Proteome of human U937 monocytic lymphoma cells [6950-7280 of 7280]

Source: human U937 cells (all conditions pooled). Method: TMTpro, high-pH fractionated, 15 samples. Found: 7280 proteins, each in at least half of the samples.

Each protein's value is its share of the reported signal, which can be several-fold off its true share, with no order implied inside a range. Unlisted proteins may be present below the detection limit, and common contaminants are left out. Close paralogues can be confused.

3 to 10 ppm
ACTN2
ACTR6
ADSS1
AGA
AKNA
AKT3
APOBEC3F
APPL2
ARFGEF3
ARHGEF11
ARSA
ASB9
BCL11B
BLOC1S6
BRWD3
BTN2A2
C1orf43
C2orf69
C4orf33
CA13
CARD8
CD53
CDCA7
CDK14
CEP72
CHPF
CLIC5
CLK1
CRADD
CREB3L2
CSNK1G2
CYP2S1
DCLRE1C
DENND4B
DGKD
DGKQ
DLG5
DNM3
DVL2
EME1
EPHA8
EZH1
FAM118A
FASTKD3
FBXL14
GALNT10
GOLGA8R
GPATCH2
GRAMD1B
GRK5
H2BC1
HMGXB3
HSP90AA5P
IFT20
INAVA
JMJD4
KAT2B
KCTD3
KLHL5
L3HYPDH
LARP1B
LILRB1
LIN52
LPIN2
LRRC45
LTO1
MAGI3
MAP3K3
MAPK7
MAPKAPK5
MARCHF6
MBNL2
MBTPS1
MCUB
METTL8
MFHAS1
MGAT4A
MICAL2
MLLT3
MYL6B
N4BP2L2
NAPB
NDEL1
NEK1
NLRC4
NPRL2
NR2F6
ORMDL1
OTUD7B
PACS2
PAFAH2
PCGF5
PCNX3
PCYT1B
PDE4D
PHOSPHO1
PIGB
PIGQ
PPM1L
PPRC1
PRADC1
PRDX1
PRKCH
PRXL2A
PTBP2
RAB39A
RAB6D
RAB7B
RAD51B
RAPGEF1
RASAL2
RBM47
RCE1
REPS2
RETREG1
RETREG2
RGPD8
RTN4RL2
RYR3
SETD1B
SHFL
SLC27A1
SPATS2L
SPOP
SPPL2A
SPRYD3
SRXN1
STARD3
STK25
SURF1
TDRKH
THNSL1
TMEM181
TMEM248
TMEM62
TPRN
TPST1
TRIP10
TRMT2B
TSPAN31
TUBB2A
TUBB8
U2AF1L4
UBE2L5
UBE3D
USP46
USP6NL
VEZT
WASL
WIPF2
ZBED4
ZC3H11B
ZFYVE9
ZMYM5
ZNF214
ZNF273
ZNF354A
ZNF362
ZNF407
ZNF573
ZNF888
ZSCAN25

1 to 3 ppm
ABHD17C
ACTL8
ADAT3
ALAD
AMMECR1L
ANAPC16
ANKIB1
AP4M1
BCAS4
CAVIN2
CDK18
CDK8
CDR2
CLTCL1
CPNE9
CYP4V2
DENND2D
DERL2
DNAJB9
E2F6
EPB41L2
ERO1B
FANCA
FANCG
FBH1
FLCN
GALNT3
GDPD1
GOLGA7B
H3C1
HERC3
HERPUD1
HRAS
HSP90AB3P
HSPA1L
IFI44
IFT140
IRX5
ITGAD
KATNAL1
KCNK6
KDELR1
KIF13A
KIF4B
KLHL24
LILRB2
LIN37
LRRC14
LY9
LYSMD1
LZTS2
MAFG
MAP3K11
MAP3K6
MAPK8IP3
MAST3
MEF2A
METAP1D
METTL15
MEX3B
MIGA2
MOCS3
MREG
MROH1
MTMR10
MVB12B
MYH11
NAB2
NEURL4
NFKBIL1
NOMO2
NUDT4B
OPLAH
ORMDL2
ORMDL3
PABPC1L
PANK3
PANX1
PARVA
PCCB
PHLDB1
PKN3
PODXL2
POLR3K
PRKD3
PTPRN2
RAB11FIP2
RAB38
RAD51D
RAP2A
RBM4B
RELB
REV3L
RHOC
RIPK1
RUFY2
SAMD9L
SEPTIN1
SEPTIN10
SFN
SLC25A4
SLC39A3
SNX13
SPRY2
SPTB
SRSF8
SSH1
ST3GAL4
STYX
TAGLN3
TET2
TMEM143
TNRC6C
TOX
TRIM32
TRIM39
TRMT44
TTC7B
TUBB1
UBE2E2
UBE2Q2
UBTD2
VPS54
WDR54
XYLT2
ZBTB39
ZHX2
ZMIZ2
ZNF100
ZNF12
ZNF264
ZNF431
ZNF561
ZNF564
ZNF780B
ZNF791
ZNF852
ZNG1C

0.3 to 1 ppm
AGO3
AKR1C1
AMPD1
AP1S2
ATP12A
CCDC126
CCNA1
CDC42BPA
CTNNA2
DPY19L2
DVL3
EIF5AL1
EP400P1
HOMER1
KDELR2
KIF3C
KRT8
MYO5C
NACA4P
PKLR
POU2F2
PPFIA4
PPIAL4H
RAB2B
TAF1L
TCEA2
TXNDC11
VAMP1
YY1AP1

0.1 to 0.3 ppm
ACACB
ZNF726